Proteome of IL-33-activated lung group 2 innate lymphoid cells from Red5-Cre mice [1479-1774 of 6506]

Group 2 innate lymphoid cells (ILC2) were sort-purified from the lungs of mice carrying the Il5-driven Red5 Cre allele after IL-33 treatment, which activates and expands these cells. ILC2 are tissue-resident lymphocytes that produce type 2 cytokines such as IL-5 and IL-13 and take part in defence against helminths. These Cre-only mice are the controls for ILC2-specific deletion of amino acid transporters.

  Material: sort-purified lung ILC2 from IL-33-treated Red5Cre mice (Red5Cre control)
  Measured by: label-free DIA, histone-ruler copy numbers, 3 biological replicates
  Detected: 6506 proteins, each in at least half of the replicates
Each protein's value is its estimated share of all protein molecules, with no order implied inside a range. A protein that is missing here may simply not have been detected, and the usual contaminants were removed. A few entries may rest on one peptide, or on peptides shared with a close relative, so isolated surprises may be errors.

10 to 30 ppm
AP2-associated protein kinase 1 (Aak1); Mth938 domain-containing protein (Aamdc); Acyl-coenzyme A thioesterase 2, mitochondrial (Acot2); Acyl-coenzyme A thioesterase 9, mitochondrial (Acot9); Long-chain-fatty-acid--CoA ligase 5 (Acsl5); ADP-dependent glucokinase (Adpgk); Proteasomal ubiquitin receptor ADRM1 (Adrm1); Advanced glycosylation end product-specific receptor (Ager); 1-acyl-sn-glycerol-3-phosphate acyltransferase delta (Agpat4); MICOS complex subunit Mic27 (Apool); ADP-ribosylation factor 4 (Arf4); Arfaptin-1 (Arfip1); Rho GTPase-activating protein 25 (Arhgap25); ADP-ribosylation factor-like protein 2 (Arl2); Armadillo repeat-containing protein 10 (Armc10); Argininosuccinate lyase (Asl); ATPase family AAA domain-containing protein 3A (Atad3a); Plasma membrane calcium-transporting ATPase 1 (Atp2b1); V-type proton ATPase subunit E 1 (Atp6v1e1); V-type proton ATPase subunit G 1 (Atp6v1g1); V-type proton ATPase subunit H (Atp6v1h); Ataxin-10 (Atxn10); Beta-1,4 N-acetylgalactosaminyltransferase 1 (B4galnt1); BPTF-associated chromatin complex component 1 (Bacc1); Tyrosine-protein kinase BAZ1B (Baz1b); Ribosome biogenesis protein BOP1 (Bop1); Caprin-1 (Caprin1); Coiled-coil domain-containing protein 124 (Ccdc124); Parafibromin (Cdc73); Cyclin-dependent kinase 2 (Cdk2).
Ceramide synthase 2 (Cers2); Cilia- and flagella-associated protein 20 (Cfap20); Chromodomain-helicase-DNA-binding protein 4 (Chd4); Chromatin accessibility complex protein 1 (Chrac1); Anamorsin (Ciapin1); Cold-inducible RNA-binding protein (Cirbp); Creatine kinase B-type (Ckb); N-acylneuraminate cytidylyltransferase (Cmas); CKLF-like MARVEL transmembrane domain-containing protein 7 (Cmtm7); 2',3'-cyclic-nucleotide 3'-phosphodiesterase (Cnp); Coatomer subunit gamma-2 (Copg2); Carnitine O-palmitoyltransferase 1, liver isoform (Cpt1a); Cytokine receptor-like factor 3 (Crlf3); Casein kinase I isoform alpha (Csnk1a1); Cleavage stimulation factor subunit 1 (Cstf1); Cleavage stimulation factor subunit 3 (Cstf3); Cathepsin B (Ctsb); Dipeptidyl peptidase 1 (Ctsc); Cysteine and histidine-rich protein 1 (Cyhr1); Cytohesin-4 (Cyth4); Dynactin subunit 1 (Dctn1); Protein DDI1 homolog 2 (Ddi2); DEAD (Asp-Glu-Ala-Asp) box polypeptide 23 (Ddx23); Density-regulated protein (Denr); Dehydrogenase/reductase SDR family member 4 (Dhrs4); Protein diaphanous homolog 1 (Diaph1); Exosome complex exonuclease RRP44 (Dis3); DnaJ homolog subfamily B member 1 (Dnajb1); DnaJ homolog subfamily C member 7 (Dnajc7); Docking protein 1 (Dok1).
Dihydropyrimidinase-related protein 3 (Dpysl3); Protein Dr1 (Dr1); Dual specificity protein phosphatase 23 (Dusp23); Dynein light chain 1, cytoplasmic (Dynll1); Probable rRNA-processing protein EBP2 (Ebna1bp2); Polycomb protein EED (Eed); Selenocysteine-specific elongation factor (Eefsec); EH domain-containing protein 4 (Ehd4); Eukaryotic translation initiation factor 2D (Eif2d); Eukaryotic initiation factor 4A-II (Eif4a2); Eukaryotic translation initiation factor 4 gamma 1 (Eif4g1); Embigin (Emb); ER membrane protein complex subunit 1 (Emc1); ER membrane protein complex subunit 3 (Emc3); Endoplasmic reticulum membrane protein complex subunit 7 (Emc7); ER membrane protein complex subunit 8 (Emc8); Alpha-endosulfine (Ensa); Extended synaptotagmin-2 (Esyt2); Electron transfer flavoprotein-ubiquinone oxidoreductase, mitochondrial (Etfdh); Persulfide dioxygenase ETHE1, mitochondrial (Ethe1); Exosome complex component CSL4 (Exosc1); Fumarylacetoacetase (Fah); Fas apoptotic inhibitory molecule 1 (Faim); F-box only protein 22 (Fbxo22); Pre-mRNA 3'-end-processing factor FIP1 (Fip1l1); Peptidyl-prolyl cis-trans isomerase FKBP8 (Fkbp8); Friend leukemia integration 1 transcription factor (Fli1); Ferritin heavy chain (Fth1); FUN14 domain-containing protein 2 (Fundc2); Gamma-aminobutyric acid receptor-associated protein-like 2 (Gabarapl2).
Galactose mutarotase (Galm); Transcriptional repressor p66 alpha (Gatad2a); Guanylate-binding protein 7 (Gbp7); Rab GDP dissociation inhibitor alpha (Gdi1); GTPase IMAP family member 9 (Gimap9); Glutaredoxin-related protein 5, mitochondrial (Glrx5); Guanine nucleotide-binding protein subunit alpha-13 (Gna13); Guanine nucleotide-binding protein G(I)/G(S)/G(O) subunit gamma-2 (Gng2); Guanine nucleotide-binding protein-like 3 (Gnl3); Glucosamine-6-phosphate deaminase 2 (Gnpda2); Glucosamine 6-phosphate N-acetyltransferase (Gnpnat1); Glycerol-3-phosphate dehydrogenase 1-like protein (Gpd1l); COP9 signalosome complex subunit 1 (Gps1); Gelsolin (Gsn); General transcription factor II-I (Gtf2i); GTP-binding protein 4 (Gtpbp4); Beta-glucuronidase (Gusb); Glycogenin-1 (Gyg1); Haloacid dehalogenase-like hydrolase domain-containing protein 2 (Hdhd2); Vigilin (Hdlbp); Beta-hexosaminidase subunit beta (Hexb); Hydroxymethylglutaryl-CoA lyase, mitochondrial (Hmgcl); Non-histone chromosomal protein HMG-14 (Hmgn1); Histone PARylation factor 1 (Hpf1); GTPase HRas (Hras); (3R)-3-hydroxyacyl-CoA dehydrogenase (Hsd17b8); Heat shock 70 kDa protein 1-like (Hspa1l); Protein HTATIP2 (Htatip2); Serine protease HTRA2, mitochondrial (Htra2); Isoamyl acetate-hydrolyzing esterase 1 homolog (Iah1).
Protein Red (Ik); DNA-binding protein Ikaros (Ikzf1); Integrin-linked kinase-associated serine/threonine phosphatase 2C (Ilkap); Importin-7 (Ipo7); Isochorismatase domain-containing protein 2A (Isoc2a); Integrin beta-1 (Itgb1); Integrin beta-3 (Itgb3); 3-ketodihydrosphingosine reductase (Kdsr); Importin subunit alpha-3 (Kpna4); Lysophospholipid acyltransferase 5 (Lpcat3); Protein LSM12 (Lsm12); Protein LSM14 homolog A (Lsm14a); U6 snRNA-associated Sm-like protein LSm7 (Lsm7); Putative RNA-binding protein Luc7-like 1 (Luc7l); Luc7-like protein 3 (Luc7l3); Dual specificity mitogen-activated protein kinase kinase 1 (Map2k1); Dual specificity mitogen-activated protein kinase kinase 2 (Map2k2); Dual specificity mitogen-activated protein kinase kinase 3 (Map2k3); Mitogen-activated protein kinase 3 (Mapk3); MAP kinase-activated protein kinase 3 (Mapkapk3); Mapk-regulated corepressor-interacting protein 1 (Mcrip1); Calcium uniporter protein, mitochondrial (Mcu); Protein MEMO1 (Memo1); Methionine aminopeptidase 1 (Metap1); Methyltransferase-like 26 (Mettl26); MICOS complex subunit MIC13 (Micos13); 3-mercaptopyruvate sulfurtransferase (Mpst); Large ribosomal subunit protein uL14m (Mrpl14); Large ribosomal subunit protein uL16m (Mrpl16); Large ribosomal subunit protein uL23m (Mrpl23).
Small ribosomal subunit protein mS22 (Mrps22); Small ribosomal subunit protein mS23 (Mrps23); Small ribosomal subunit protein mS34 (Mrps34); DNA mismatch repair protein Msh2 (Msh2); Bifunctional methylenetetrahydrofolate dehydrogenase/cyclohydrolase, mitochondrial (Mthfd2); Myosin regulatory light chain 2, atrial isoform (Myl7); Unconventional myosin-Ie (Myo1e); N-alpha-acetyltransferase 15, NatA auxiliary subunit (Naa15); Nicotinamide phosphoribosyltransferase (Nampt); RNA cytidine acetyltransferase (Nat10); Condensin complex subunit 1 (Ncapd2); Non-SMC condensin I complex, subunit G (Ncapg); NADH dehydrogenase [ubiquinone] 1 beta subcomplex subunit 3 (Ndufb3); Nuclear factor of activated T-cells, cytoplasmic 2 (Nfatc2); 60S ribosome subunit biogenesis protein NIP7 homolog (Nip7); Protein NipSnap homolog 1 (Nipsnap1); Probable aminopeptidase NPEPL1 (Npepl1); Nurim (Nrm); 7-methylguanosine phosphate-specific 5'-nucleotidase (Nt5c3b); Bis(5'-nucleosyl)-tetraphosphatase [asymmetrical] (Nudt2); Nuclear pore complex protein Nup155 (Nup155); Nucleoporin 205 (Nup205); Nucleoporin NUP35 (Nup35); Nucleoporin Nup37 (Nup37); Nuclear pore complex protein Nup54 (Nup54); Nuclear pore complex protein Nup98-Nup96 (Nup98); Nuclear RNA export factor 1 (Nxf1); Oxysterol-binding protein-related protein 3 (Osbpl3); Oligosaccharyltransferase complex subunit OSTC (Ostc); Serine/threonine-protein kinase OSR1 (Oxsr1).
Sister chromatid cohesion protein PDS5 homolog A (Pds5a); Sister chromatid cohesion protein PDS5 homolog B (Pds5b); Prefoldin subunit 4 (Pfdn4); Phosphopentomutase (Pgm2); GPI-anchor transamidase component PIGS (Pigs); Peptidyl-prolyl cis-trans isomerase NIMA-interacting 4 (Pin4); Phosphatidylinositol transfer protein beta isoform (Pitpnb); Phospholipase A-2-activating protein (Plaa); Phospholipase A and acyltransferase 3 (Plaat3); 5'-3' exonuclease PLD3 (Pld3); Pyridoxal phosphate homeostasis protein (Plpbp); Mitochondrial-processing peptidase subunit beta (Pmpcb); Bifunctional polynucleotide phosphatase/kinase (Pnkp); DNA polymerase delta catalytic subunit (Pold1); DNA polymerase delta subunit 2 (Pold2); DNA-directed RNA polymerase II subunit RPB2 (Polr2b); DNA-directed RNA polymerase II subunit RPB3 (Polr2c); DNA-directed RNA polymerases I, II, and III subunit RPABC5 (Polr2l); Peptidyl-prolyl cis-trans isomerase E (Ppie); Protein phosphatase methylesterase 1 (Ppme1); Serine/threonine-protein phosphatase 5 (Ppp5c); Serine/threonine-protein phosphatase 6 regulatory subunit 1 (Ppp6r1); Serine/threonine-protein phosphatase 6 regulatory subunit 3 (Ppp6r3); Polyglutamine-binding protein 1 (Pqbp1); PRAME family member 20 (Pramef20); Serine/threonine-protein kinase D2 (Prkd2); Pre-mRNA-processing factor 6 (Prpf6); Phosphoribosyl pyrophosphate synthase-associated protein 2 (Prpsap2); 26S proteasome non-ATPase regulatory subunit 10 (Psmd10); Proteasome assembly chaperone 1 (Psmg1).
Prostaglandin reductase-3 (Ptgr3); Tyrosine-protein phosphatase non-receptor type 2 (Ptpn2); Tyrosine-protein phosphatase non-receptor type 7 (Ptpn7); Transcriptional regulator protein Pur-beta (Purb); Pyrroline-5-carboxylate reductase 3 (Pycr3); Ras-related protein Rab-27B (Rab27b); Ras-related protein Rab-35 (Rab35); Ras-related protein Rab-4B (Rab4b); Guanine nucleotide exchange factor MSS4 (Rabif); E3 SUMO-protein ligase RanBP2 (Ranbp2); Rap1 GTPase-GDP dissociation stimulator 1 (Rap1gds1); Replication factor C subunit 3 (Rfc3); Regulator of G-protein signaling 18 (Rgs18); Ribosomal oxygenase 2 (Riox2); Ribose-5-phosphate isomerase (Rpia); Ribosomal protein eL22-like 1 (Rpl22l1); Large ribosomal subunit protein uL30-like 1 (Rpl7l1); Ribonuclease P protein subunit p30 (Rpp30); Ribosome-binding protein 1 (Rrbp1); Runt-related transcription factor 1 (Runx1); SAM domain-containing protein SAMSN-1 (Samsn1); Spliceosome associated factor 3, U4/U6 recycling protein (Sart3); Sec24-related gene family, member C (S. cerevisiae) (Sec24c); Protein transport protein Sec31A (Sec31a); Protein transport protein Sec61 subunit alpha isoform 1 (Sec61a1); Selenoprotein F (Selenof); Splicing factor 3A subunit 2 (Sf3a2); Serine hydroxymethyltransferase, cytosolic (Shmt1); SWI/SNF complex subunit SMARCC2 (Smarcc2); SWI/SNF-related matrix-associated actin-dependent regulator of chromatin subfamily E member 1 (Smarce1).
Structural maintenance of chromosomes protein 4 (Smc4); Structural maintenance of chromosomes flexible hinge domain-containing protein 1 (Smchd1); Sorting nexin-1 (Snx1); Signal recognition particle subunit SRP54 (Srp54); Signal recognition particle subunit SRP72 (Srp72); Serine and arginine-rich-splicing factor 11 (Srsf11); Translocon-associated protein subunit gamma (Ssr3); RNA polymerase II subunit A C-terminal domain phosphatase SSU72 (Ssu72); Serine/threonine-protein kinase 10 (Stk10); Serine/threonine-protein kinase 26 (Stk26); Striatin (Strn); Dolichyl-diphosphooligosaccharide--protein glycosyltransferase subunit STT3A (Stt3a); Transcription elongation factor SPT4-A (Supt4h1a/Supt4h1b); Transcription elongation factor SPT5 (Supt5h); Switch-associated protein 70 (Swap70); Pre-mRNA-splicing factor SYF2 (Syf2); Symplekin (Sympk); Nesprin-3 (Syne3); Synaptojanin-2-binding protein (Synj2bp); Transcription elongation regulator 1 (Tcerg1); Transcription factor A, mitochondrial (Tfam); TFG protein (Tfg); T-cell-specific guanine nucleotide triphosphate-binding protein 2 (Tgtp2/Tgtp1); THO complex subunit 6 homolog (Thoc6); Nucleolysin TIAR (Tial1); Mitochondrial import inner membrane translocase subunit Tim17-B (Timm17b); TIP41-like protein (Tiprl); Transmembrane 9 superfamily member 2 (Tm9sf2); Transmembrane 9 superfamily member 3 (Tm9sf3); Transmembrane protein 160 (Tmem160).
Protein kish-A (Tmem167a); Transmembrane protein 33 (Tmem33); Mitochondrial import receptor subunit TOM22 homolog (Tomm22); Torsin-1A (Tor1a); Translocating chain-associated membrane protein 1 (Tram1); CCA tRNA nucleotidyltransferase 1, mitochondrial (Trnt1); Elongation factor Ts, mitochondrial (Tsfm); Thioredoxin-like protein 4A (Txnl4a); NEDD8-activating enzyme E1 catalytic subunit (Uba3); Ubiquitin-like modifier-activating enzyme 6 (Uba6); Ubiquitin recognition factor in ER-associated degradation protein 1 (Ufd1); UTP--glucose-1-phosphate uridylyltransferase (Ugp2); Ubiquitin carboxyl-terminal hydrolase 7 (Usp7); Synaptic vesicle membrane protein VAT-1 homolog (Vat1); Proto-oncogene vav (Vav1); Vacuolar protein sorting-associated protein 26B (Vps26b); Vacuolar protein-sorting-associated protein 36 (Vps36); von Willebrand factor A domain-containing protein 5A (Vwa5a); Actin-binding protein WASF2 (Wasf2); Ribosome biogenesis protein WDR12 (Wdr12); WD repeat-containing protein 43 (Wdr43); Methylosome protein WDR77 (Wdr77); Xaa-Pro aminopeptidase 1 (Xpnpep1); X-ray repair cross-complementing protein 6 (Xrcc6); Transcriptional repressor protein YY1 (Yy1); Zinc finger CCCH-type antiviral protein 1 (Zc3hav1).